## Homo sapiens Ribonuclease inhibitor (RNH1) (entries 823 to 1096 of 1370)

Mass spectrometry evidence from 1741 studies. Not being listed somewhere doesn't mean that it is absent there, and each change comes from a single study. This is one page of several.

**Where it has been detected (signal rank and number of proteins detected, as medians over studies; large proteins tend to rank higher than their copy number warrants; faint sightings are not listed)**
  HEK293T cells (Homo sapiens with Severe acute respiratory syndrome coronavirus 2); no. 1200 of 5200 (1 study)
  astrocytes (Homo sapiens with Human immunodeficiency virus 1 with Severe acute respiratory syndrome coronavirus 2); no. 1200 of 5600 (1 study)
  testis; no. 1000 of 3900 (2 studies, 170 to 1900)
  iPSC-derived cortical neurons; no. 1200 of 5500 (2 studies, 560 to 1900)
  C1R cells; no. 800 of 2200 (1 study)
  maternal-fetal contact region; no. 590 of 1200 (1 study)
  LNCaP-abl cells; no. 740 of 1900 (1 study)
  induced pluripotent stem cells; no. 1400 of 6900 (20 studies, middle half 990 to 1800)
  RH36 cells; no. 1100 of 4300 (1 study)
  TIG-3 cells; no. 1400 of 6700 (1 study)
  CD8+ CAR-T cells; no. 1400 of 6400 (1 study)
  MUTZ-3 cells; no. 1100 of 4200 (1 study)
  follicular fluid; no. 540 of 980 (1 study)
  TEX cells; no. 1400 of 6800 (1 study)
  terminal ileum; no. 680 of 1500 (1 study)
  iPSC-derived neural stem cells (Homo sapiens with Dengue virus); no. 680 of 1500 (1 study)
  iPSC-derived skeletal muscle cells; no. 600 of 1200 (1 study)
  cerebellar white matter; no. 520 of 890 (1 study)
  brain organoids (Homo sapiens with Oropouche virus); no. 1300 of 5200 (1 study)
  T47D cells; no. 1200 of 4300 (8 studies, middle half 970 to 1700)
  iPSC-derived neural stem cells (Homo sapiens with Zika virus); no. 690 of 1500 (1 study)
  Huh-7 Lunet cells; no. 930 of 2700 (1 study)
  neural retina; no. 510 of 810 (1 study)
  HEK293T cells (Homo sapiens with Human immunodeficiency virus 1); no. 510 of 800 (1 study)
  inner annulus fibrosus; no. 560 of 970 (1 study)
  K029A cells; no. 1500 of 6600 (1 study)
  blood plasma; no. 580 of 1000 (3 studies, 340 to 660)
  BT-549 cells; no. 1400 of 5900 (4 studies, 830 to 2600)
  B-ALL cells; no. 780 of 1800 (1 study)
  duodenum; no. 670 of 1300 (2 studies, 640 to 700)
  small intestine epithelium; no. 560 of 890 (1 study)
  prostate tumor xenograft; no. 740 of 1500 (1 study)
  C3A cells; no. 1100 of 3400 (1 study)
  MDA-MB-436 cells; no. 770 of 1600 (1 study)
  nucleus pulposus; no. 560 of 830 (1 study)
  MKN cells; no. 910 of 2200 (1 study)
  lateral ganglionic eminence; no. 540 of 770 (1 study)
  diffuse intrinsic pontine glioma cells; no. 1100 of 3300 (1 study)
  3D intestinal model; no. 640 of 1100 (1 study)
  RERF-LC-KJ cells; no. 1100 of 3300 (1 study)
  JJN-3 cells; no. 1800 of 8400 (1 study)
  CD8+ T cell clones; no. 1100 of 2800 (1 study)
  iPSC-derived cardiac cells; no. 1600 of 6800 (1 study)
  ERα-CALUX cells; no. 1400 of 4700 (1 study)
  skeletal muscle organoids; no. 600 of 920 (1 study)
  muscle-tendon tissue; no. 1100 of 3000 (1 study)
  3D intestinal model (Homo sapiens with Entamoeba histolytica); no. 700 of 1200 (1 study)
  urothelial cells; no. 1700 of 7500 (1 study)
  urothelial cells (Homo sapiens with BK polyomavirus); no. 1700 of 7500 (1 study)
  bile duct; no. 1100 of 2800 (2 studies, 460 to 1700)
  Huh7 cells (Homo sapiens with Dengue virus); no. 860 of 1800 (1 study)
  ABC-1 cells; no. 1200 of 3300 (1 study)
  IMR-32 cells; no. 1100 of 3200 (1 study)
  spleen; no. 1200 of 3200 (1 study)
  Huh7 cells (Homo sapiens with SARS coronavirus); no. 1600 of 6500 (1 study)
  NP/inner annulus fibrosus; no. 640 of 990 (1 study)
  HSC-6 cells; no. 1200 of 3200 (1 study)
  hESC-derived organoids; no. 1700 of 7200 (1 study)
  embryo; no. 710 of 1200 (1 study)
  NUGC-4 cells; no. 1000 of 2300 (1 study)
  prefrontal cortex; no. 840 of 1600 (3 studies, 800 to 1000)
  NLF cells; no. 1200 of 3600 (1 study)
  VCaP cells; no. 1700 of 6300 (2 studies, 1000 to 2300)
  D283 Med cells; no. 2100 of 9600 (1 study)
  CuFi-5 cells; no. 1300 of 3700 (1 study)
  gingival epithelial cells; no. 720 of 1100 (1 study)
  giant cell tumor of bone cells; no. 1800 of 7000 (1 study)
  embryonic stem cells; no. 1800 of 7100 (6 studies, 1200 to 2100)
  H1944 cells; no. 1100 of 2700 (1 study)
  stem cell-derived cerebral organoids; no. 1600 of 5600 (1 study)
  OMM2.3 cells; no. 1300 of 3300 (1 study)
  double-positive cells; no. 1700 of 5800 (1 study)
  fibroblasts (Homo sapiens with Human betaherpesvirus 5); no. 1900 of 6900 (1 study)
  urine; no. 1000 of 2100 (6 studies, 360 to 1200)
  Expi293F cells; no. 1400 of 3400 (1 study)
  CD4+ CAR-T cells; no. 1700 of 5100 (1 study)
  melanoma tumor; no. 1200 of 2700 (1 study)
  ACH-3P cells; no. 1200 of 2600 (1 study)
  osteosarcoma cells; no. 2000 of 7100 (1 study)
  proximal tubular epithelial cells; no. 1900 of 6400 (1 study)
  pancreatic β-like cell spheroids; no. 1200 of 2400 (1 study)
  amniotic fluid cells; no. 1000 of 1800 (3 studies, 480 to 1200)
  differentiated SH-SY5Y cells; no. 900 of 1300 (1 study)
  HCC1937 cells; no. 1600 of 4100 (1 study)
  renal proximal tubular epithelial cells (Homo sapiens with BK polyomavirus); no. 2200 of 7500 (1 study)
  neurons; no. 1900 of 5800 (1 study)
  podocytes; no. 1300 of 2700 (2 studies, 790 to 1900)
  SW1463 cells; no. 2400 of 8600 (1 study)
  PNT1A cells; no. 1900 of 5300 (1 study)
  renal proximal tubular epithelial cells; no. 2300 of 7500 (1 study)
  WM-266-4 cells; no. 1300 of 2500 (1 study)
  embryoid bodies; no. 2300 of 7200 (1 study)
  Huh7 cells (Homo sapiens with MERS coronavirus); no. 2300 of 6900 (1 study)
  NBL-S cells; no. 1700 of 3900 (1 study)
  N/TERT-1 keratinocytes; no. 2300 of 6900 (1 study)
  metastatic pancreatic ductal adenocarcinoma tumor; no. 2400 of 7000 (1 study)
  pluripotent stem cells; no. 2200 of 5600 (1 study)
  MKN45 cells; no. 1500 of 2400 (1 study)
  hepatic progenitor cells; no. 1700 of 3400 (1 study)
  induced hepatocytes; no. 2400 of 5900 (1 study)
  hepatocyte-like cells; no. 1800 of 3300 (1 study)
  OV231 cells; no. 2800 of 7200 (1 study)
  intracellular in epithelial cells (Pseudomonas aeruginosa with Homo sapiens); no. 2400 of 4200 (1 study)
  iPSC-derived cardiomyocyte differentiation culture; no. 2400 of 4400 (1 study)
  ChiPS4 cells; no. 2400 of 3900 (1 study)
  PEO1 cells; no. 3300 of 6300 (1 study)

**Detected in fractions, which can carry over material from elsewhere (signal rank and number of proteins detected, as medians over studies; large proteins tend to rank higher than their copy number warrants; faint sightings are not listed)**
  IMR-90 cells, insoluble fraction; no. 93 of 7300 (1 study)
  engineered vascular tissue, soluble extract; no. 110 of 8100 (1 study)
  pancreatic cancer cell lines, cell surface; no. 88 of 3600 (1 study)
  foreskin fibroblasts, cytoplasm; no. 120 of 5900 (1 study)
  U937 cells, culture medium; no. 76 of 2100 (1 study)
  seminal plasma, extracellular vesicles; no. 100 of 2200 (1 study)
  aorta, anion exchange early peak; no. 73 of 1200 (1 study)
  3D bone model, culture medium; no. 100 of 2300 (1 study)
  engineered vascular tissue, ECM-enriched extract (guanidine); no. 190 of 7800 (1 study)
  HUVEC, culture medium; no. 140 of 3100 (1 study)
  Huh7 cells, culture medium; no. 92 of 1400 (1 study)
  MDA-MB-231 cells, cytosol; no. 160 of 4200 (1 study)
  MDA-MB-231 cells, nucleus; no. 170 of 4600 (1 study)
  skin, cellular extract; no. 100 of 1500 (1 study)
  glioblastoma cells, culture medium; no. 130 of 2400 (1 study)
  vascular smooth muscle cells, extracellular vesicles; no. 170 of 3900 (1 study)
  pancreatic stellate cells, culture medium; no. 130 of 2100 (1 study)
  lung, soluble fraction; no. 140 of 2300 (1 study)
  ARPE-19 cells, extracellular vesicles; no. 120 of 1700 (1 study)
  LS1034 cells, culture medium; no. 230 of 5700 (1 study)
  MEG-01 cells, secretome; no. 160 of 2300 (1 study)
  MHCC97L cells, culture medium; no. 110 of 1100 (1 study)
  MOLM-14 cells, extracellular vesicles; no. 190 of 2800 (1 study)
  K562 cells, NP-40-soluble fraction; no. 270 of 5400 (1 study)
  HCA2 fibroblasts, cytosol; no. 66 of 300 (1 study)
  MIA PaCa-2 cells, culture medium; no. 200 of 2600 (2 studies, 140 to 250)
  virions (Human betaherpesvirus 5 with Homo sapiens); no. 190 of 2300 (2 studies, 100 to 280)
  neutrophils, cytosol; no. 130 of 980 (2 studies, 71 to 180)
  aorta, anion exchange late peak; no. 140 of 1200 (1 study)
  lung microvascular endothelial cells, culture medium; no. 73 of 300 (1 study)
  MDA-MB-231 cells, sheddome supernatant; no. 190 of 2100 (1 study)
  white matter, extracellular vesicles; no. 260 of 3500 (1 study)
  iPSC-derived cortical neurons, insoluble fraction; no. 250 of 3200 (1 study)
  primary NK cells, extracellular vesicles; no. 180 of 1700 (1 study)
  PANC-1 cells, culture medium; no. 210 of 2200 (2 studies, 170 to 250)
  lung fibroblasts, extracellular matrix; no. 130 of 850 (1 study)
  MDA-MB-231 cells, culture medium; no. 240 of 2700 (3 studies, 230 to 280)
  brain microvascular endothelial cells, culture medium; no. 190 of 1700 (1 study)
  bronchoalveolar lavage fluid, depleted of abundant proteins; no. 160 of 1200 (2 studies, 130 to 190)
  iPSC-derived astrocytes, extracellular vesicles; no. 280 of 3600 (1 study)
  U2OS cells, nucleus; no. 260 of 3100 (1 study)
  H522 cells, culture medium; no. 170 of 1300 (1 study)
  keratinocytes, culture medium; no. 200 of 1600 (1 study)
  HCT116 cells, cytoplasm; no. 270 of 3000 (2 studies, 220 to 320)
  pancreatic cancer cell lines, culture medium; no. 270 of 2900 (2 studies, 84 to 460)
  vascular smooth muscle cells, extracellular matrix; no. 110 of 480 (1 study)
  HBEC34-KT cells, culture medium; no. 190 of 1400 (1 study)
  endothelial cell-pericyte junctions, cell-cell junctions; no. 130 of 630 (1 study)
  THP-1 cells, culture medium; no. 230 of 2000 (1 study)
  myotubes, culture medium; no. 260 of 2500 (1 study)
  red blood cells, membranes; no. 180 of 1100 (1 study)
  RKO cells, culture medium; no. 250 of 2200 (1 study)
  angular gyrus, Sarkosyl-soluble fraction; no. 340 of 4000 (1 study)
  LAPC-4 cells, extracellular vesicles; no. 410 of 5600 (1 study)
  K562 cells, lysosomal insoluble fraction; no. 330 of 3600 (1 study)
  cancer-associated myofibroblasts, culture medium; no. 170 of 1000 (1 study)
  prostate cancer cells, culture medium; no. 330 of 3600 (2 studies, 160 to 500)
  dermis, salt-extractable matrix; no. 140 of 640 (1 study)
  aorta, whole extract; no. 200 of 1200 (1 study)
  breast adipose tissue, extracellular vesicles; no. 270 of 2300 (1 study)
  LoVo cells, culture medium; no. 260 of 2100 (1 study)
  circulating angiogenic cells, culture medium; no. 190 of 1100 (1 study)
  MCF7 cells, cytosol; no. 170 of 810 (1 study)
  fibroblasts, cytosol; no. 460 of 6100 (1 study)
  HUVEC, extracellular matrix deposit; no. 240 of 1700 (1 study)
  MIA PaCa-2 cells, soluble fraction; no. 260 of 2000 (1 study)
  HEK293F cells, cytoplasm; no. 450 of 5700 (1 study)
  monocyte-derived macrophages, culture medium; no. 180 of 930 (1 study)
  THP-1 macrophages, culture medium; no. 210 of 1200 (2 studies, 75 to 340)
  SiHa cells, cytoplasm; no. 280 of 2200 (1 study)
  fibroblasts, cytosol (Homo sapiens with Murine respirovirus); no. 480 of 5900 (1 study)
  HBEC3-KT cells, culture medium; no. 140 of 460 (1 study)
  C-33 A cells, cytoplasm; no. 310 of 2300 (1 study)
  MDA-MB-231 cells, membranes; no. 420 of 4300 (1 study)
  SW480 cells, culture medium; no. 390 of 3700 (2 studies, 370 to 400)
  pancreatic cancer cell lines, nucleus; no. 340 of 2800 (1 study)
  fibroblasts, mitochondria-enriched membranes; no. 360 of 3100 (1 study)
  hemodialysis filter membrane eluate, eluate; no. 210 of 1000 (1 study)
  LoVo cells, extracellular vesicles; no. 290 of 2000 (1 study)
  HepG2 cells, culture medium; no. 220 of 1100 (1 study)
  fibroblasts, culture medium; no. 210 of 970 (2 studies, 150 to 260)
  endothelial cells, soluble fraction; no. 150 of 530 (1 study)
  appendix, lysosome-enriched fraction; no. 310 of 2100 (1 study)
  RPE1 cells, DNA-protein cross-links; no. 320 of 2200 (1 study)
  MDA-MB-231 cells, extracellular vesicles; no. 310 of 2000 (3 studies, 190 to 560)
  iPSC-derived astrocytes, extracellular vesicles (Homo sapiens with JC polyomavirus); no. 410 of 3600 (1 study)
  HEK293 cells, cytosol; no. 400 of 3500 (1 study)
  spinal cord, insoluble fraction; no. 180 of 690 (1 study)
  SW480 cells, extracellular vesicles; no. 310 of 2000 (1 study)
  HNSCC cell lines, culture medium; no. 380 of 3000 (1 study)
  pancreatic ductal adenocarcinoma cells, secretome; no. 380 of 3100 (1 study)
  HS-5 cells, culture medium; no. 310 of 1900 (1 study)
  A549 cells, culture medium; no. 390 of 2900 (2 studies, 340 to 440)
  cancer-associated fibroblasts, culture medium; no. 470 of 4100 (1 study)
  IMR-90 cells, soluble fraction; no. 620 of 7100 (1 study)
  H3255 cells, culture medium; no. 210 of 840 (1 study)
  H2228 cells, culture medium; no. 280 of 1300 (1 study)
  HCC4006 cells, culture medium; no. 220 of 850 (1 study)
  HEK293 cells, soluble fraction; no. 510 of 4300 (1 study)
  COLO 205 cells, culture medium; no. 370 of 2200 (1 study)
  dental pulp stem cells, culture medium; no. 380 of 2300 (1 study)
  BEAS-2B cells, cytoplasm; no. 490 of 3800 (1 study)
  Jurkat cells, extracellular vesicles; no. 510 of 4100 (2 studies, 360 to 660)
  HCT116 cells, culture medium; no. 390 of 2400 (2 studies, 380 to 410)
  HCT116 cells, membranes; no. 500 of 3800 (1 study)
  JEG-3 cells, extracellular vesicles (Homo sapiens with Zika virus); no. 330 of 1600 (1 study)
  bone marrow mesenchymal stem cells, culture medium; no. 240 of 870 (1 study)
  aorta, heparin cation exchange peak; no. 350 of 1900 (1 study)
  breast cancer cell lines, culture medium; no. 310 of 1500 (1 study)
  MHCC97L cells, extracellular vesicles; no. 310 of 1500 (1 study)
  skin, amyloid fibril extract; no. 350 of 1900 (1 study)
  MDA-MB-468 cells, culture medium; no. 410 of 2400 (1 study)
  HT-29 cells, culture medium; no. 380 of 2200 (1 study)
  HPDE cells, culture medium; no. 370 of 2000 (1 study)
  iPSC-derived cardiac fibroblast matrix, decellularized extracellular matrix; no. 630 of 5700 (1 study)
  ASC52telo cells, extracellular vesicles; no. 510 of 3700 (1 study)
  PANC-1 cells, extracellular vesicles; no. 430 of 2500 (1 study)
  HEK293 cells, culture medium; no. 370 of 1900 (2 studies, 370 to 380)
  KU812 cells, RNA-binding proteome; no. 320 of 1400 (1 study)
  BJ fibroblasts, protein aggregates; no. 340 of 1500 (1 study)
  umbilical vein endothelial cells, mitochondria (Homo sapiens with Acinetobacter baumannii); no. 460 of 2600 (1 study)
  MCF10A cells, extracellular vesicles; no. 410 of 2100 (1 study)
  hippocampus, lysis buffer extract; no. 600 of 4300 (1 study)
  SUIT-2 cells, culture medium; no. 400 of 1900 (1 study)
  HEK293T cells, FUS droplets; no. 450 of 2400 (1 study)
  AsPC-1 cells, culture medium; no. 340 of 1300 (1 study)
  hippocampus, RIPA buffer extract; no. 600 of 4200 (1 study)
  LN-308 cells, culture medium; no. 300 of 1100 (1 study)
  cerebral cortex, insoluble fraction; no. 330 of 1200 (1 study)
  IMR-90 cells, lysosomes; no. 340 of 1300 (1 study)
  keratinocytes, integrin adhesion complexes; no. 360 of 1500 (1 study)
  brain white matter, myelin; no. 640 of 4600 (1 study)
  Caco-2 cells, culture medium; no. 430 of 2100 (2 studies, 310 to 560)
  platelets, secretome; no. 420 of 1900 (1 study)
  mesenchymal stromal cells, extracellular vesicles; no. 450 of 2200 (1 study)
  cingulate gyrus, sarkosyl-insoluble fraction; no. 320 of 1100 (1 study)
  retina, lysis buffer extract; no. 640 of 4400 (1 study)
  spinal cord, synaptoneurosomes; no. 720 of 5500 (1 study)
  frontal cortex, sarkosyl-insoluble fraction; no. 460 of 2100 (1 study)
  saliva, extracellular vesicles; no. 340 of 1100 (1 study)
  HT-29 cells, extracellular vesicles; no. 490 of 2300 (1 study)
  Caco-2 cells, extracellular vesicles; no. 420 of 1700 (1 study)
  lung cancer cell lines, culture medium; no. 660 of 4100 (1 study)
  stem cells from human exfoliated deciduous teeth, culture medium; no. 480 of 2100 (1 study)
  urine, extracellular vesicles; no. 430 of 1700 (4 studies, 260 to 660)
  colorectal cancer cell lines, culture medium; no. 670 of 4100 (1 study)
  BxPC-3 cells, culture medium; no. 540 of 2600 (1 study)
  COLO 205 cells, extracellular vesicles; no. 490 of 2100 (1 study)
  cardiac progenitor cells, extracellular vesicles; no. 390 of 1300 (1 study)
  bone marrow mesenchymal stromal cells, culture medium; no. 470 of 1900 (1 study)
  adipocytes, culture medium; no. 430 of 1600 (1 study)
  ascites, extracellular vesicles; no. 420 of 1500 (1 study)
  fetal cortex cerebroids, insoluble extracellular matrix fraction; no. 560 of 2500 (1 study)
  HCT116 cells, extracellular vesicles; no. 490 of 1800 (1 study)
  N/TERT keratinocytes, cell surface; no. 600 of 2800 (1 study)
  A549 cells, late endosomes (Homo sapiens with Influenza A virus); no. 980 of 7200 (1 study)
  retina, RIPA buffer extract; no. 780 of 4600 (1 study)
  SU-DHL-5 cells, chromatin; no. 680 of 3400 (1 study)
  brain microvascular endothelial cells, extracellular vesicles; no. 450 of 1500 (1 study)
  iPSC-derived astrocytes, culture medium; no. 660 of 3100 (1 study)
  colorectal cancer organoids, culture medium; no. 720 of 3700 (1 study)
  HF-TERT fibroblasts, cell surface (Homo sapiens with human cytomegalovirus); no. 490 of 1700 (1 study)
  MCF-7 cells, extracellular vesicles; no. 550 of 2100 (3 studies, 470 to 570)
  WI-26 fibroblasts, culture medium; no. 540 of 2000 (1 study)
  Huh7 cells, cytoplasm; no. 960 of 5700 (1 study)
  naive pluripotent stem cells, chromatin; no. 950 of 5600 (1 study)
  A549 cells, early endosomes (Homo sapiens with Influenza A virus); no. 1100 of 7400 (1 study)
  MOLM-13 cells, mitochondria; no. 580 of 2100 (1 study)